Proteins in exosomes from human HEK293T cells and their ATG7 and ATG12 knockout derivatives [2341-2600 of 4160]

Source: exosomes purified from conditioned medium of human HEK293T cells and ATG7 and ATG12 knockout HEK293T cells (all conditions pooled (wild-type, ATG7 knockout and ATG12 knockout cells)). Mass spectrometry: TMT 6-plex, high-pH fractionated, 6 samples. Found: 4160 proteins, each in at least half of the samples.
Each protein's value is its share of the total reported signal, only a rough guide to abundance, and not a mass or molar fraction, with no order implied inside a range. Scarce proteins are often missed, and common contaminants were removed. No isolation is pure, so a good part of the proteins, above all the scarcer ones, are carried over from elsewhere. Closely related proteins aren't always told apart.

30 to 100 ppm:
gene	protein	annotated_in
AAAS	Aladin	nucleus and nuclear pore complex
ABHD12	Lysophosphatidylserine lipase ABHD12	endoplasmic reticulum
ABRACL	Costars family protein ABRACL	
ACAA1	3-ketoacyl-CoA thiolase, peroxisomal	peroxisome
ACAD11	Acyl-CoA dehydrogenase family member 11	peroxisome and mitochondrion
ACBD3	Golgi resident protein GCP60	Golgi and mitochondrion
AFG2A	ATPase family gene 2 protein homolog A	cytoplasm and mitochondrion
AGA	N(4)-(beta-N-acetylglucosaminyl)-L-asparaginase	lysosome
AHNAK2	Protein AHNAK2	nucleus
ANKS1A	Ankyrin repeat and SAM domain-containing protein 1A	cytoplasm and cell projection
ANTXR2	Anthrax toxin receptor 2	cell membrane and endoplasmic reticulum
AP1AR	AP-1 complex-associated regulatory protein	Golgi and late endosome
APEH	Acylamino-acid-releasing enzyme	cytoplasm
APEX1	DNA repair nuclease/redox regulator APEX1	nucleus and nucleolus
ARHGAP12	Rho GTPase-activating protein 12	
ATG3	Ubiquitin-like-conjugating enzyme ATG3	cytoplasm
ATP11B	Phospholipid-transporting ATPase IF	recycling endosome membrane and early endosome
ATP8B2	Phospholipid-transporting ATPase ID	cell membrane and endoplasmic reticulum
B4GALT4	Beta-1,4-galactosyltransferase 4	Golgi and secreted
BMP2	Bone morphogenetic protein 2	secreted
BYSL	Bystin	cytoplasm and nucleus
C12orf57	Protein C10	cytoplasm
C1orf226	Uncharacterized protein C1orf226	
CA2	Carbonic anhydrase 2	cytoplasm and cell membrane
CALCOCO2	Calcium-binding and coiled-coil domain-containing protein 2	cytoplasm and perinuclear region
CANT1	Soluble calcium-activated nucleotidase 1	endoplasmic reticulum and Golgi
CARMIL1	F-actin-uncapping protein LRRC16A	cytoplasm and cytoskeleton
CAST	Calpastatin	
CCAR2	Cell cycle and apoptosis regulator protein 2	nucleus and cytoplasm
CCDC25	Coiled-coil domain-containing protein 25	cell membrane and endomembrane system
CCDC88A	Girdin	cell membrane and cytoplasm
CDC42EP1	Cdc42 effector protein 1	endomembrane system and cytoplasm
CDK4	Cyclin-dependent kinase 4	cytoplasm and nucleus
CDKAL1	Threonylcarbamoyladenosine tRNA methylthiotransferase	endoplasmic reticulum
CHIC2	Cysteine-rich hydrophobic domain-containing protein 2	cell membrane and cytoplasmic vesicle
CIAO2B	Cytosolic iron-sulfur assembly component 2B	nucleus and cytoplasm
CKS2	Cyclin-dependent kinases regulatory subunit 2	
CLASP1	CLIP-associating protein 1	cytoplasm and cytoskeleton
CLCN3	H(+)/Cl(-) exchange transporter 3	early endosome membrane and late endosome membrane
CLCN7	H(+)/Cl(-) exchange transporter 7	lysosome
CLEC11A	C-type lectin domain family 11 member A	cytoplasm and secreted
CNBP	CCHC-type zinc finger nucleic acid binding protein	nucleus and cytoplasm
CNTLN	Centlein	cytoplasm and cytoskeleton
COX5A	Cytochrome c oxidase subunit 5A, mitochondrial	mitochondrion
CPM	Carboxypeptidase M	cell membrane
CPSF6	Cleavage and polyadenylation specificity factor subunit 6	nucleus and nucleoplasm
CUL2	Cullin-2	nucleus
CUTA	Protein CutA	
CWC22	Pre-mRNA-splicing factor CWC22 homolog	nucleus
CYB5A	Cytochrome b5	endoplasmic reticulum and microsome membrane
DCTN3	Dynactin subunit 3	cytoplasm and cytoskeleton
DENND6A	Protein DENND6A	recycling endosome and cytoplasm
DEPDC1B	DEP domain-containing protein 1B	
DHRS7B	Dehydrogenase/reductase SDR family member 7B	endoplasmic reticulum
DLGAP4	Disks large-associated protein 4	membrane
DMBT1	Scavenger receptor cysteine-rich domain-containing protein DMBT1	secreted
DNAAF5	Dynein axonemal assembly factor 5	cytoplasm and dynein axonemal particle
DNAJC1	DnaJ homolog subfamily C member 1	endoplasmic reticulum and nucleus
DUSP3	Dual specificity protein phosphatase 3	nucleus and cytoplasm
DVL2	Segment polarity protein dishevelled homolog DVL-2	cell membrane and cytoplasm
EDC3	Enhancer of mRNA-decapping protein 3	cytoplasm and p-body
EFHD2	EF-hand domain-containing protein D2	membrane raft
EFNB2	Ephrin-B2	cell membrane and cell junction
EGFLAM	Pikachurin	secreted and extracellular space
EIF2B3	Translation initiation factor eIF2B subunit gamma	cytoplasm and cytosol
EIF3K	Eukaryotic translation initiation factor 3 subunit K	nucleus and cytoplasm
EMC3	ER membrane protein complex subunit 3	endoplasmic reticulum
EML4	Echinoderm microtubule-associated protein-like 4	cytoplasm and cytoskeleton
ENPP4	Bis(5'-adenosyl)-triphosphatase ENPP4	cell membrane
EPCAM	Epithelial cell adhesion molecule	lateral cell membrane and cell junction
F2RL1	Proteinase-activated receptor 2	cell membrane
FAM3A	Protein FAM3A	secreted
FAM98A	Protein FAM98A	
FANCI	Fanconi anemia group I protein	nucleus and cytoplasm
FAT3	Protocadherin Fat 3	membrane
FGFR1	Fibroblast growth factor receptor 1	cell membrane and nucleus
FIBP	Acidic fibroblast growth factor intracellular-binding protein	nucleus and endomembrane system
FMN2	Formin-2	cytoplasm and cytoskeleton
GAA	Lysosomal alpha-glucosidase	lysosome
GFRA1	GDNF family receptor alpha-1	cell membrane and Golgi
GFUS	GDP-L-fucose synthase	
GHDC	GH3 domain-containing protein	endoplasmic reticulum and nucleus
GNE	Bifunctional UDP-N-acetylglucosamine 2-epimerase/N-acetylmannosamine kinase	cytoplasm and cytosol
GNG4	Guanine nucleotide-binding protein G(I)/G(S)/G(O) subunit gamma-4	cell membrane
GNG7	Guanine nucleotide-binding protein G(I)/G(S)/G(O) subunit gamma-7	cell membrane
GP1BB	Platelet glycoprotein Ib beta chain	membrane
GSR	Glutathione reductase, mitochondrial	mitochondrion and cytoplasm
HAS2	Hyaluronan synthase 2	cell membrane and endoplasmic reticulum
HDGF	Hepatoma-derived growth factor	nucleus and cytoplasm
HEATR1	HEAT repeat-containing protein 1	nucleus and nucleolus
HERC5	E3 ISG15--protein ligase HERC5	cytoplasm and perinuclear region
HMGA1	High mobility group protein HMG-I/HMG-Y	nucleus and chromosome
HNRNPH3	Heterogeneous nuclear ribonucleoprotein H3	nucleus
HSDL2	Hydroxysteroid dehydrogenase-like protein 2	peroxisome and mitochondrion
IDE	Insulin-degrading enzyme	cytoplasm and cytosol
IGLON5	IgLON family member 5	secreted
IL13RA2	Interleukin-13 receptor subunit alpha-2	cell membrane
IL6ST	Interleukin-6 receptor subunit beta	cell membrane and secreted
ILDR2	Immunoglobulin-like domain-containing receptor 2	endoplasmic reticulum and cell junction
JAG2	Protein jagged-2	membrane
KCTD6	BTB/POZ domain-containing protein KCTD6	cytoplasm and myofibril
KIAA1549L	UPF0606 protein KIAA1549L	membrane
KIAA2013	Uncharacterized protein KIAA2013	membrane
KIF3B	Kinesin-like protein KIF3B	cytoplasm and cytoskeleton
LACTB2	Endoribonuclease LACTB2	mitochondrion
LAMTOR2	Ragulator complex protein LAMTOR2	late endosome membrane and lysosome
LAMTOR5	Ragulator complex protein LAMTOR5	lysosome and cytoplasm
LDLRAP1	Low density lipoprotein receptor adapter protein 1	cytoplasm
LGALS3	Galectin-3	cytoplasm and nucleus
LRFN1	Leucine-rich repeat and fibronectin type III domain-containing protein 1	membrane and synapse
LSG1	Large subunit GTPase 1 homolog	cytoplasm and endoplasmic reticulum
LSM4	U6 snRNA-associated Sm-like protein LSm4	nucleus
LSS	Lanosterol synthase	endoplasmic reticulum
MACO1	Macoilin	nucleus and cell projection
MAEA	E3 ubiquitin-protein transferase MAEA	cytoplasm and nucleus
MAPK14	Mitogen-activated protein kinase 14	cytoplasm and nucleus
MAPK9	Mitogen-activated protein kinase 9	cytoplasm and nucleus
MAPKAPK3	MAP kinase-activated protein kinase 3	nucleus and cytoplasm
MCM4	DNA replication licensing factor MCM4	nucleus and chromosome
MCTS1	Malignant T-cell-amplified sequence 1	cytoplasm
MEA1	Male-enhanced antigen 1	
MEPCE	7SK snRNA methylphosphate capping enzyme	nucleus
METAP1	Methionine aminopeptidase 1	cytoplasm
MGAT2	Alpha-1,6-mannosyl-glycoprotein 2-beta-N-acetylglucosaminyltransferase	Golgi
MGAT5	Alpha-1,6-mannosylglycoprotein 6-beta-N-acetylglucosaminyltransferase A	Golgi and secreted
MINPP1	Multiple inositol polyphosphate phosphatase 1	endoplasmic reticulum and secreted
MSH6	DNA mismatch repair protein Msh6	nucleus and chromosome
MYO10	Unconventional myosin-X	cytoplasm and cytosol
NAA50	N-alpha-acetyltransferase 50	cytoplasm and nucleus
NCAPG	Non-SMC condensin I complex subunit G	
NCK2	Cytoplasmic protein NCK2	cytoplasm and endoplasmic reticulum
NEU3	Sialidase-3	cell membrane and membrane
NOL7	U3 small nucleolar RNA-associated protein NOL7	nucleus and nucleolus
NPNT	Nephronectin	secreted and extracellular space
NTMT1	N-terminal Xaa-Pro-Lys N-methyltransferase 1	nucleus
NUDT1	Oxidized purine nucleoside triphosphate hydrolase	cytoplasm and cytosol
NUDT21	Cleavage and polyadenylation specificity factor subunit 5	nucleus and cytoplasm
NUP43	Nucleoporin Nup43	chromosome and centromere
OGA	Protein O-GlcNAcase	nucleus and cytoplasm
OSBPL9	Oxysterol-binding protein-related protein 9	late endosome membrane and Golgi
PANK4	4'-phosphopantetheine phosphatase	cytoplasm
PBDC1	Protein PBDC1	
PDGFD	Platelet-derived growth factor D	secreted
PFDN1	Prefoldin subunit 1	
PFDN4	Prefoldin subunit 4	nucleus and cytoplasm
PGM2	Phosphopentomutase	cytoplasm and cytosol
PIP4P1	Type 1 phosphatidylinositol 4,5-bisphosphate 4-phosphatase	late endosome membrane and lysosome
PLAA	Phospholipase A-2-activating protein	nucleus and cytoplasm
PLSCR3	Phospholipid scramblase 3	mitochondrion and nucleus
PNP	Purine nucleoside phosphorylase	cytoplasm
PODXL2	Podocalyxin-like protein 2	membrane
POGLUT3	Protein O-glucosyltransferase 3	endoplasmic reticulum
POLR1C	DNA-directed RNA polymerases I and III subunit RPAC1	nucleus and nucleolus
POLR2C	DNA-directed RNA polymerase II subunit RPB3	nucleus
POLR3B	DNA-directed RNA polymerase III subunit RPC2	nucleus and cytoplasm
POLR3D	DNA-directed RNA polymerase III subunit RPC4	nucleus
PPM1A	Protein phosphatase 1A	nucleus and cytoplasm
PPME1	Protein phosphatase methylesterase 1	
PPP1CB	Serine/threonine-protein phosphatase PP1-beta catalytic subunit	cytoplasm and nucleus
PPP2R5D	Serine/threonine-protein phosphatase 2A 56 kDa regulatory subunit delta isoform	cytoplasm and nucleus
PPP6C	Serine/threonine-protein phosphatase 6 catalytic subunit	mitochondrion and cytoplasm
PPP6R3	Serine/threonine-protein phosphatase 6 regulatory subunit 3	cytoplasm and nucleus
PRAF2	PRA1 family protein 2	endosome membrane
PRKCI	Protein kinase C iota type	cytoplasm and membrane
PRKD2	Serine/threonine-protein kinase D2	cytoplasm and cell membrane
PRMT3	Protein arginine N-methyltransferase 3	cytoplasm and cytosol
PRNP	Major prion protein	cell membrane and Golgi
PROCR	Endothelial protein C receptor	membrane
PRPF38B	Pre-mRNA-splicing factor 38B	nucleus
PRPF4	U4/U6 small nuclear ribonucleoprotein Prp4	nucleus
PRXL2A	Peroxiredoxin-like 2A	cytoplasm and secreted
PSEN2	Presenilin-2	endoplasmic reticulum and Golgi
PSMD4	26S proteasome non-ATPase regulatory subunit 4	
PSME1	Proteasome activator complex subunit 1	
PSME4	Proteasome activator complex subunit 4	cytoplasm and cytosol
PTPRD	Receptor-type tyrosine-protein phosphatase delta	membrane
PTPRU	Receptor-type tyrosine-protein phosphatase U	cell junction and cell membrane
QDPR	Dihydropteridine reductase	
QNG1	Queuosine 5'-phosphate N-glycosylase/hydrolase	
RAB12	Ras-related protein Rab-12	recycling endosome membrane and lysosome
RAB34	Ras-related protein Rab-34	cytoplasm and Golgi
RAB3A	Ras-related protein Rab-3A	cytoplasm and cytosol
RALGAPA1	Ral GTPase-activating protein subunit alpha-1	cytoplasm and nucleus
RAPH1	Ras-associated and pleckstrin homology domains-containing protein 1	cell membrane and cell projection
RASA2	Ras GTPase-activating protein 2	cytoplasm and perinuclear region
RBBP4	Histone-binding protein RBBP4	nucleus and chromosome
RBM34	RNA-binding protein 34	nucleus and nucleolus
REEP5	Receptor expression-enhancing protein 5	endoplasmic reticulum and sarcoplasmic reticulum membrane
REEP6	Receptor expression-enhancing protein 6	endoplasmic reticulum and cytoplasmic vesicle
RETSAT	All-trans-retinol 13,14-reductase	endoplasmic reticulum
REXO2	Oligoribonuclease, mitochondrial	mitochondrion and cytoplasm
REXO4	RNA exonuclease 4	nucleus and nucleolus
RND3	Rho-related GTP-binding protein RhoE	Golgi
RO60	RNA-binding protein RO60	cytoplasm
RPL7L1	Ribosomal protein uL30-like	
RTCA	RNA 3'-terminal phosphate cyclase	nucleus and nucleoplasm
SART3	Spliceosome associated factor 3, U4/U6 recycling protein	nucleus and nucleoplasm
SCCPDH	Saccharopine dehydrogenase-like oxidoreductase	
SDAD1	Protein SDA1 homolog	nucleus and nucleolus
SDHB	Succinate dehydrogenase [ubiquinone] iron-sulfur subunit, mitochondrial	mitochondrion
SEC23A	Protein transport protein Sec23A	cytoplasmic vesicle and copii-coated vesicle membrane
SEMA4C	Semaphorin-4C	postsynaptic density membrane and cytoplasmic vesicle
SERINC5	Serine incorporator 5	cell membrane and cytoplasm
SERPINB6	Serpin B6	cytoplasm
SFRP2	Secreted frizzled-related protein 2	secreted
SFT2D3	Vesicle transport protein SFT2C	membrane
SGPL1	Sphingosine-1-phosphate lyase 1	endoplasmic reticulum
SHB	SH2 domain-containing adapter protein B	cytoplasm and cell membrane
SLC12A6	Solute carrier family 12 member 6	cell membrane and basolateral cell membrane
SLC19A2	Thiamine transporter 1	cell membrane
SLC26A2	Sulfate transporter	cell membrane and apical cell membrane
SLC29A2	Equilibrative nucleoside transporter 2	apical cell membrane and basolateral cell membrane
SLC6A11	Sodium- and chloride-dependent GABA transporter 3	cell membrane
SLC7A2	Cationic amino acid transporter 2	cell membrane
SNRPB2	U2 small nuclear ribonucleoprotein B''	nucleus
SNRPC	U1 small nuclear ribonucleoprotein C	nucleus
SNRPE	Small nuclear ribonucleoprotein E	cytoplasm and cytosol
SNTA1	Alpha-1-syntrophin	cell membrane and sarcolemma
SPC24	Kinetochore protein Spc24	nucleus and chromosome
SPC25	Kinetochore protein Spc25	nucleus and chromosome
SPINT2	Kunitz-type protease inhibitor 2	cell membrane and cytoplasm
SPTBN2	Spectrin beta chain, non-erythrocytic 2	cytoplasm and cytoskeleton
SRPX	Sushi repeat-containing protein SRPX	cell surface
STARD3NL	STARD3 N-terminal-like protein	late endosome membrane
SYNGR1	Synaptogyrin-1	cytoplasmic vesicle and secretory vesicle
TBC1D24	TBC1 domain family member 24	cell membrane and cytoplasm
TES	Testin	cytoplasm and cell junction
THEM6	Protein THEM6	secreted
TIMM13	Mitochondrial import inner membrane translocase subunit Tim13	mitochondrion
TIMM50	Mitochondrial import inner membrane translocase subunit TIM50	mitochondrion and nucleus
TMEM165	Putative divalent cation/proton antiporter TMEM165	Golgi
TMEM263	Transmembrane protein 263	membrane
TMTC3	Protein O-mannosyl-transferase TMTC3	membrane and endoplasmic reticulum
TNIP1	TNFAIP3-interacting protein 1	cytoplasm and nucleus
TNKS1BP1	182 kDa tankyrase-1-binding protein	nucleus and cytoplasm
TNXA	Putative tenascin-XA	
TOM1L2	TOM1-like protein 2	
TP53BP2	Apoptosis-stimulating of p53 protein 2	cytoplasm and perinuclear region
TPD52	Tumor protein D52	
TRA2A	Transformer-2 protein homolog alpha	nucleus
TRAP1	Heat shock protein 75 kDa, mitochondrial	mitochondrion
TSC22D2/TSC22D1	TSC22 domain family protein 2	
TSPAN18	Tetraspanin-18	membrane
TSSC4	U5 small nuclear ribonucleoprotein TSSC4	nucleus and cytoplasm
TTC4	Tetratricopeptide repeat protein 4	nucleus and nucleoplasm
TTYH2	Protein tweety homolog 2	cell membrane
TYMS	Thymidylate synthase	nucleus and cytoplasm
UBE2C	Ubiquitin-conjugating enzyme E2 C	
UBQLN1	Ubiquilin-1	cytoplasm and nucleus
UBXN1	UBX domain-containing protein 1	cytoplasm
UBXN4	UBX domain-containing protein 4	endoplasmic reticulum and nucleus
UCHL5	Ubiquitin carboxyl-terminal hydrolase isozyme L5	cytoplasm and nucleus
UFM1	Ubiquitin-fold modifier 1	nucleus and cytoplasm
UTP11	Probable U3 small nucleolar RNA-associated protein 11	nucleus and nucleolus
UTP4	U3 small nucleolar RNA-associated protein 4 homolog	nucleus and nucleolus
VAMP8	Vesicle-associated membrane protein 8	lysosome and early endosome membrane
WDR26	WD repeat-containing protein 26	cytoplasm and nucleus
WDR77	Methylosome protein WDR77	nucleus and cytoplasm
YBX3	Y-box-binding protein 3	cytoplasm and nucleus
YIPF6	Protein YIPF6	Golgi